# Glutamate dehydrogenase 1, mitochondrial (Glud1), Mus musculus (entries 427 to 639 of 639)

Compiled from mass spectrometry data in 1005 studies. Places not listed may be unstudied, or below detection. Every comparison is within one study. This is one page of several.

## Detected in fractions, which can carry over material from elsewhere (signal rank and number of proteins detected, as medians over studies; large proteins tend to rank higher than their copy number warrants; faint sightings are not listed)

lung, nuclear extract	#230 of 7400 (1 study)
splenic dendritic cells, plasma membrane	#100 of 1400 (1 study)
brown adipose tissue, mitochondria	#98 of 1100 (7 studies, 54 to 110)
retina, membranes	#200 of 4200 (1 study)
brown adipocytes, mitochondria	#170 of 3200 (1 study)
lung, integral membranes	#140 of 2200 (1 study)
kidney, integral membranes	#130 of 1700 (1 study)
RAW264.7 cells, phagosomes	#170 of 2800 (1 study)
gonadal white adipocytes, culture medium	#260 of 6900 (1 study)
SCLC cells, extracellular vesicles	#160 of 2300 (1 study)
mesothelial cells, membranes	#250 of 6000 (1 study)
bone marrow-derived dendritic cells, phagosomes	#160 of 2300 (1 study)
spinal cord, insoluble fraction	#210 of 3800 (1 study)
lung, soluble fraction	#150 of 1900 (1 study)
reprogrammed hepatocytes, culture medium	#140 of 1700 (1 study)
intestinal organoids, mitochondria	#180 of 2700 (1 study)
primary myoblasts, cytoplasm	#240 of 3800 (1 study)
tail tendon, high salt/SDS extract	#130 of 1100 (1 study)
GT1-7 cells, mitochondria	#230 of 3400 (1 study)
embryonic stem cells, cytosol	#230 of 3300 (1 study)
bone marrow-derived macrophages, phagosomes	#180 of 2100 (1 study)
cortical cultures, culture medium	#200 of 2500 (1 study)
retina photoreceptor segments, photoreceptor segments	#230 of 3000 (1 study)
C2C12 cells, cytoplasm	#350 of 6900 (1 study)
liver, extracellular matrix	#230 of 2800 (1 study)
brain, mitochondrial-derived vesicles	#78 of 330 (1 study)
brain and spinal cord, myelin	#290 of 4400 (1 study)
embryonic stem cells, nuclear extract	#250 of 3200 (2 studies, 100 to 400)
3T3-J2 fibroblasts, culture medium	#150 of 1100 (1 study)
gastrocnemius muscle, soluble fraction	#300 of 4300 (1 study)
small intestine, extracellular vesicles	#140 of 900 (1 study)
embryonic fibroblasts, chromatin gradient fraction 2	#200 of 1900 (1 study)
skeletal muscle, mitochondria	#130 of 800 (2 studies, 110 to 140)
brain, pericentric heterochromatin	#240 of 2800 (1 study)
cortical neurons, membranes	#200 of 1900 (1 study)
heart, mitochondria	#150 of 1100 (13 studies, middle half 130 to 210)
cerebellar neurons, axons	#160 of 1100 (1 study)
cortical cultures, culture medium (Mus musculus with Human alphaherpesvirus 1)	#250 of 2600 (1 study)
hippocampus, cytosol	#440 of 7800 (1 study)
brain, extracellular vesicles	#210 of 1700 (4 studies, 170 to 460)
triceps brachii muscle, soluble fraction	#140 of 720 (1 study)
induced regulatory T cells, cell surface	#250 of 2400 (1 study)
brain, myelin	#210 of 1600 (1 study)
stem cells, chromatin	#360 of 4300 (1 study)
cerebral cortex, cytosol	#500 of 8200 (1 study)
heart, decellularized extracellular matrix	#300 of 2600 (1 study)
hippocampus, plaque penumbra 2	#120 of 440 (1 study)
lung, insoluble fraction	#270 of 2000 (1 study)
spleen, integral membranes	#290 of 2200 (1 study)
skeletal muscle, cytosol	#240 of 1500 (1 study)
skeletal muscle, soluble fraction	#350 of 3100 (1 study)
intestine, integral membranes	#290 of 1900 (1 study)
iKras PDAC cells, OOPS organic phase	#340 of 2600 (1 study)
sciatic nerve, myelin	#210 of 1000 (1 study)
frontal cortex, synaptosomes	#360 of 3000 (1 study)
cortical neurons, axons	#220 of 1100 (1 study)
brain, amyloid plaques	#170 of 610 (1 study)
bone marrow-derived macrophages, culture medium	#240 of 1200 (1 study)
MC3T3-E1 cells, matrix vesicles	#280 of 1600 (1 study)
embryonic fibroblasts, cell surface	#220 of 970 (2 studies, 160 to 280)
embryonic stem cells, nucleus	#520 of 5400 (2 studies, 480 to 570)
heart, membranes	#440 of 3800 (2 studies, 290 to 580)
embryonic stem cells, cell surface	#230 of 1000 (1 study)
retina outer nuclear layer, outer nuclear layer	#400 of 3200 (1 study)
forebrain excitatory neurons, nucleus	#340 of 2100 (1 study)
cortical neuron soma, soma	#560 of 5800 (1 study)
striatum, extracellular vesicles	#210 of 790 (1 study)
bone marrow c-Kit+ cells, culture medium	#240 of 1000 (1 study)
RAW264.7 cells, extracellular vesicles	#230 of 930 (1 study)
pancreas, extracellular matrix-enriched fraction	#260 of 1200 (1 study)
J774 macrophages, light membranes	#430 of 3100 (1 study)
skeletal muscle, integral membranes	#260 of 1100 (1 study)
9091 pancreatic cancer cells, culture medium	#410 of 2700 (1 study)
brain endothelial cells, culture medium	#360 of 2000 (1 study)
T-cell blasts, T-cell immunological synaptosomes	#490 of 3300 (1 study)
adipocytes, extracellular vesicles	#360 of 1800 (1 study)
skeletal muscle, myofibrillar fraction	#290 of 1100 (1 study)
liver, pericentric heterochromatin	#440 of 2100 (1 study)
E0771 LM2 cells, plasma membrane	#570 of 3300 (1 study)
macrophages, ribosomes	#390 of 1400 (1 study)
skeletal muscle, insoluble fraction	#430 of 1800 (1 study)
8661 pancreatic cancer cells, culture medium	#550 of 2600 (1 study)
embryonic stem cells, mitotic chromosomes	#600 of 3100 (1 study)
iKras PDAC cells, RNA-bound proteins (OOPS interface)	#570 of 2600 (1 study)
fibroblasts, culture medium	#490 of 1900 (2 studies, 350 to 630)
neocortex, 80S ribosomes	#530 of 2200 (1 study)
small intestinal epithelial cells, cytosol	#840 of 4900 (1 study)
bone marrow, cytoplasm	#1000 of 7300 (1 study)
cortical neuron neurites, neurites	#820 of 4500 (1 study)
astrocytes, culture medium	#740 of 3400 (1 study)
bone marrow neutrophils, neutrophil extracellular traps (Mus musculus with SFTS virus)	#820 of 4200 (1 study)
bone marrow neutrophils, neutrophil extracellular traps	#1000 of 4600 (1 study)
pluripotent stem cells, chromatin	#1500 of 5600 (1 study)

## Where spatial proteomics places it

mitochondrion	cortical neurons, primary neurons, kidney, liver, tibialis anterior muscle, E14TG2a cells, RAW264.7 cells

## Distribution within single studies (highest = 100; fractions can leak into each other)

liver mitochondria 100, kidney mitochondria 30, brown adipose tissue mitochondria 8, heart mitochondria 5
blastocyst 100, morula 28, 4-cell embryo 22, 8-cell embryo 19, down to germinal vesicle oocytes 12
right ventricle 100, left ventricle 94, left atrium 45, right atrium 42
liver 100, kidney 51, cerebellum 46, telencephalon 40, down to spleen 28
liver 100, kidney 36, brain 35
kidney 100, lung 21, spleen 7, thymus 2
blastocyst 100, morula 70, 8-cell embryo 64, 4-cell embryo 61, down to MII oocytes 49
microglia 100, cultured microglia 92, BV-2 cells 43
liver 100, kidney 57, brain 39
liver 100, brain 44, kidney 40, heart 27, down to bone marrow 8
dorsal spinal cord 100, paw skin 31, sciatic nerve 26, dorsal root ganglion 24
fractions of 4T1 cells: motile vesicles 100, blebbisomes 54, 2800 g pellet 25, large extracellular vesicles 5, down to small extracellular vesicles 1

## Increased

obese vs lean mice, SEC-isolated AdEVs, in adipocyte-derived extracellular vesicles from epididymal white adipose tissue of male C57BL/6J mice, isolated by size-exclusion chromatography: 2.4× (n=4)
blastocyst vs full-grown oocyte, in blastocysts from C57BL/6J female x PWK/PhJ male mice, cultured in vitro from 8-cell embryos vs full-grown oocytes of C57BL/6J female mice: 2.1× (n=2)
4 weeks vs 1 week of age, in brain of C57BL/6J mice: 2.2× (n=9)
CD3/CD28 activation for 48 h vs non-stimulated, empty vector, in primary CD4+ T cells from mice transduced with an empty vector: 1.5× (n=4)
CYLD-deficient vs wild-type, day 3 of reprogramming, in mouse embryonic fibroblasts and early iPSC colonies during reprogramming with Yamanaka factors: 2× (n=3)
CYLD-deficient vs wild-type, day 4 of reprogramming, in mouse embryonic fibroblasts and early iPSC colonies during reprogramming with Yamanaka factors: 1.9× (n=3)
epiblast-like stem cells (72 h) vs 2iL ground state, in mouse E14Tg2a embryonic stem cells: 1.6× (n=3)
2iL to serum/LIF for 1 day vs 2iL, in mouse E14Tg2a embryonic stem cells: 1.8× (n=3)
COX10 knockout vs wild type, in gastrocnemius muscle of adult male mice: 1.6× (n=3)
Ssbp1 knockout vs control, in ultrapure mitochondria isolated from hearts of 17-week-old mice: 1.5× (n=5)
hypoxia (10% O2) 48 h vs normoxia, in mouse HL-1 cardiomyocyte cells: 1.5× (n=3)
day 4 neutrophils vs day 0 progenitors, control cells, in neutrophils differentiated from mouse Hoxb8 cells for 4 days vs mouse Hoxb8 cell-derived progenitors, before differentiation: 2× (n=3)
4 weeks vs 1 week of age, in kidney of C57BL/6J mice: 1.7× (n=10)
IMT vs vehicle, both on a high-fat diet, in liver tissue of adult male C57BL/6N mice on a high-fat diet: 1.6× (n=3)
HCC recurrence vs no recurrence, in distant normal liver tissue of mice with hepatocellular carcinoma: 1.6× (n=7)
Mettl9 knockout vs wild type, in neural stem cells differentiated in culture from mouse E14 embryonic stem cells: 2× (n=3)
24 h 2D culture of primary hepatocytes vs whole liver, in primary hepatocytes isolated from liver of adult male C57BL/6NTac mice and 2D-cultured vs liver of adult male C57BL/6NTac mice: 2.3× (n=8)
old vs young, in back skin of mice: 1.7× (n=4)
4 weeks vs 1 week of age, in spleen of C57BL/6J mice: 1.9× (n=10)
human aromatase overexpression (AROM+) vs wild type, in testis of 11-month-old male mice: 2.7× (n=3)
NHWD870 (4 mg/kg, 3 weeks) vs untreated, in testis of six-week-old male C57 mice: 1.3× (n=3)

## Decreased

low-quality vs standard-quality feeder layer, medium at 6 h, in conditioned medium of lethally irradiated mouse 3T3-J2 fibroblast feeder cells: 10× (n=3)
low-quality vs standard-quality feeder layer, medium at 16 h, in conditioned medium of lethally irradiated mouse 3T3-J2 fibroblast feeder cells: 1.7× (n=3)
LPS + IL-4 stimulation vs naive, in primary B cells from mouse lymph nodes, activated in culture: 1.9× (n=3)
activated vs naive, in primary B cells from mouse lymph nodes: 1.5× (n=3)
LPS and IL-4 (24 h) vs naive, in CD19+ B cells sorted from lymph nodes of adult C57BL/6 mice: 1.7× (n=3)
anti-CD40 + IL-4 (40 h) vs naive, in B cells purified from lymph nodes of adult C57BL/6 mice: 2.5× (n=3)
anti-IgM (40 h) vs naive, in B cells purified from lymph nodes of adult C57BL/6 mice: 2.2× (n=3)
anti-IgM + anti-CD40 (40 h) vs naive, in B cells purified from lymph nodes of adult C57BL/6 mice: 2.3× (n=3)
anti-IgM + anti-CD40 + IL-4 (40 h) vs naive, in B cells purified from lymph nodes of adult C57BL/6 mice: 2.6× (n=3)
anti-IgM + IL-4 (40 h) vs naive, in B cells purified from lymph nodes of adult C57BL/6 mice: 2.7× (n=3)
PGN4.9 nanoadjuvant vs no nanoadjuvant, in IL-4-polarised macrophages, in bone marrow-derived macrophages from C57BL/6 mice differentiated in culture with M-CSF: 1.8× (n=3)
aged vs postnatal day 25, in brain of mice: 3.1× (n=3)
Cct8 knockout vs wild type, resting, in naive CD4 T cells sorted from lymph nodes of mice: 1.9× (n=3)
CD3/CD28 stimulation for 48 h vs not stimulated, Foxk1 knockout, in CD8+ T cells from wild-type mice: 1.9× (n=4)
wild-type C. rodentium-attached cells (6 dpi) vs uninfected, in EpCAM+ colonic epithelial cells sorted from distal colon of C57BL/6 mice: 1.6× (n=3)
CRM12 C. rodentium-attached cells (6 dpi) vs uninfected, in EpCAM+ colonic epithelial cells sorted from distal colon of C57BL/6 mice: 1.3× (n=3)
Usp30 knockout vs wild type, IL-2 maintained, in in vitro activated cytotoxic T lymphocytes from mouse, maintained in IL-2: 3× (n=4)
Usp30 knockout vs wild type, both restimulated with anti-CD3 for 4.5 h, in in vitro activated cytotoxic T lymphocytes from mouse, maintained in IL-2: 2.6× (n=4)
Usp30 knockout vs wild type, both restimulated with anti-CD3 for 4.5 h plus cycloheximide, in in vitro activated cytotoxic T lymphocytes from mouse, maintained in IL-2: 3.2× (n=4)
72 h of epiblast-like cell induction vs untreated, in mouse embryonic stem cells (E14TG2a) differentiated towards epiblast-like cells: 1.7× (n=4)
120 h vs 0 h, in mouse embryonic stem cell-derived gastruloids: 1.6× (n=3)
72 h vs 0 h, in mouse embryonic stem cell-derived gastruloids: 1.7× (n=3)
96 h vs 0 h, in mouse embryonic stem cell-derived gastruloids: 1.6× (n=3)
Clpp knockout vs wild type, in heart mitochondria isolated from 17-week-old mice: 1.9× (n=3)
Rbm20 P635L knock-in vs wild type, in NP-40 soluble fraction of left ventricles of 14-17 week old mice: 1.4× (n=6)
Rbm20 R636Q knock-in vs wild type, in NP-40 soluble fraction of left ventricles of 14-17 week old mice: 1.5× (n=6)
Pam3CSK4 priming then transfected lipid IVa vs untreated, in immortalized bone-marrow-derived macrophages from mice: 2.1× (n=3)
high-fat diet-induced obesity vs chow-fed control, in inguinal white adipose tissue of adult male C57BL/6J mice: 2.2× (n=5)
unilateral ureteral obstruction vs sham operation, in kidney of adult mice: 3.3× (n=5)
liver-specific Uox knockout vs control, in kidney of mice with hepatocyte-specific Uox deletion and control mice: 1.5× (n=6)
MYC-driven hepatocellular carcinoma (MYC on) vs normal liver (MYC off), in liver of LAP-tTA/tetO-MYC mice: 10× (n=9)
hepatocyte Tsc1 knockout vs wild type, in livers of adult female mice after 24 h fasting: 1.4× (n=4)
hepatocyte Tsc1 knockout with RagA GTP vs wild type, in livers of adult female mice after 24 h fasting: 1.3× (n=4)
day 21 vs day 7 of osteogenic differentiation, in matrix vesicles isolated from extracellular matrix of MC3T3-E1 mouse osteoblast cultures: 1.8× (n=3)
monocytic MDSC vs TAM, in purified monocytic myeloid-derived suppressor cells differentiated ex vivo from bone marrow of C57BL/6 mice vs ex vivo differentiated bone marrow-derived myeloid cells of C57BL/6 mice cultured in B16F0-MCSF conditioned medium: 2.3× (n=3)
24 h activation with anti-CD3/CD28 vs resting, young mice, in naive CD4+ T cells purified from spleens of mice: 1.5× (n=3)
Mycobacterium abscessus infection vs uninfected, in microvesicles isolated from culture medium of mouse RAW 264.7 macrophages: 1.7× (n=3)
activated (CD11a-positive) vs control (CD11a-negative) CD4+ T cells, in wild-type mice, in flow-sorted splenic CD4+ T cells from Plasmodium chabaudi-infected mice at day 6 of infection: 1.5× (n=3)
activated (CD11a-positive) vs control (CD11a-negative) CD4+ T cells, in P2rx7 knockout mice, in flow-sorted splenic CD4+ T cells from Plasmodium chabaudi-infected mice at day 6 of infection: 2.2× (n=3)

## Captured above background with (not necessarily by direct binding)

Twinkle-APEX2 vs empty vector, in APEX2 proximity-labelling streptavidin pull-downs from mouse C2C12 myoblasts: 25× (n=3)
Twinkle-K320E-APEX2 vs empty vector, in APEX2 proximity-labelling streptavidin pull-downs from mouse C2C12 myoblasts: 25× (n=3)
anti-Menin pull-down vs control IgG pull-down, in cerebral cortex of E18.5 mouse embryos: quantified only in Menin IP (n=2)
HDAC1-FLAG pull-down vs control pull-down, in anti-FLAG pull-downs from mouse embryonic fibroblasts: 11× (n=4)
BIN1 isoform 1-TurboID vs cytosolic TurboID proximity labeling, in streptavidin pull-downs of TurboID-biotinylated proteins from mouse N2a neuroblastoma cells stably expressing TurboID, labelled with 50 µM biotin for 30 min: 2.1× (n=3)
SSBP1 antibody vs PABPC1 antibody, in antibody-guided proximity-labeling pull-downs from mouse RAW264.7 macrophage cells: 3.3× (n=3)
TurboID-TTP pull-down vs TurboID alone, both after epoxomicin for 4 h, in streptavidin pull-downs of biotinylated proteins from mouse RAW264.7 macrophage cells expressing TurboID: 2.6× (n=3)

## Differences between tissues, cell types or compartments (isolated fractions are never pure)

big EVs vs small EVs, in Mus musculus 4T1 cells: quantified only in big EVs (n=3)
MoVes vs small EVs, in extracellular vesicles from mouse 4T1 breast cancer cells: 300× higher (n=3)
MoVes vs large EVs, in extracellular vesicles from mouse 4T1 breast cancer cells: 18× higher (n=3)
MDVs vs parental mitochondria, PINK1 wild-type, in Mus musculus brain: 3.2× lower (n=3)
MDVs vs parental mitochondria, PINK1 knockout, in Mus musculus brain: 2.5× lower (n=3)
GFP-positive interneurons vs GFP-negative cells, both from sham mice, in Mus musculus: 2.5× lower (n=6)
GFP-positive interneurons vs GFP-negative cells, both sham, in Mus musculus: 3.3× lower (n=6)
dorsal spinal cord vs dorsal root ganglia, in Mus musculus: 4.2× higher (n=6)
BFP-positive vs reporter-negative cells, in FACS-sorted cells from mouse embryonic stem cell-derived gastruloids: 2.4× higher (n=3)
RFP-positive vs reporter-negative cells, in FACS-sorted cells from mouse embryonic stem cell-derived gastruloids: 1.6× higher (n=3)
crypt region (Paneth cell-enriched) vs smooth muscle, in laser-capture microdissected regions of mouse small intestine: 17× lower (n=3)
kidney vs liver, in Mus musculus mitochondria: 3.1× lower (n=5)
kidney vs brain, in Mus musculus: 1.4× higher (n=2)
kidney vs liver, ZT4, in Mus musculus nuclear extract: 3.2× lower (n=3)
kidney vs liver, ZT7, in Mus musculus nuclear extract: 3× lower (n=3)
kidney vs liver, ZT10, in Mus musculus nuclear extract: 2.2× lower (n=3)
abscess vs cortex, 4 days post infection, in Mus musculus: 4.4× lower (n=3)
abscess vs cortex, 10 days post infection, in Mus musculus: 4.7× lower (n=2)
left atrium vs left ventricle, in heart tissue of mice: 2× lower (n=3)
liver vs heart, in Mus musculus mitochondria: 17× higher (n=5)
liver vs kidney, in Mus musculus: 2× higher (n=4)
liver vs brain, in Mus musculus: 2.9× higher (n=2)
pericentric heterochromatin vs whole nuclei, liver, in Mus musculus liver: 8.3× lower (n=3)
liver vs brain, in Mus musculus: 2.5× higher (n=2)
lung vs kidney, in Mus musculus: 5.4× lower (n=3)
lung vs liver, ZT7, in Mus musculus nuclear extract: 5.2× lower (n=3)
lung vs liver, ZT10, in Mus musculus nuclear extract: 12× lower (n=3)
sorted mast cells vs total peritoneal exudate cells, in Mus musculus: 2.2× higher (n=6)
podocytes vs endothelial cells, in Mus musculus: 1.8× lower (n=5)
preCFU-E vs preMegE, both wild type, in Mus musculus: 1.5× lower (n=3)
outer nuclear layer vs photoreceptor segments, in control mice, in Mus musculus: 2.2× lower (n=6)
right atrium vs right ventricle, in heart tissue of mice: 2.2× lower (n=3)
epithelial cell-enriched fraction vs whole jejunum tissue, in Mus musculus: 2× higher (n=9)
exosomes vs parental cell lysate, in Mus musculus T-cell blasts: 7.1× higher (n=3)
exosomes vs parental cell lysate, in Mus musculus T-cell blasts: 9.6× lower (n=3)
thymus vs spleen, in Mus musculus: 4.7× lower (n=3)

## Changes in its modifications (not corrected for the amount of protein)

S450 phosphorylation (P26443): dexamethasone vs untreated, both insulin-stimulated, in mouse 3T3-L1 adipocytes differentiated in culture: 5.8× higher (n=4)
S450 phosphorylation (P26443): dexamethasone vs untreated, both unstimulated, in mouse 3T3-L1 adipocytes differentiated in culture: 4.3× higher (n=4)
S79 phosphorylation (P26443): long-acting glucagon analogue vs vehicle, chow diet, in liver of mice: 1.8× higher (n=4)
T410 phosphorylation (P26443): dexamethasone vs untreated, both insulin-stimulated, in mouse 3T3-L1 adipocytes differentiated in culture: 3.1× higher (n=4)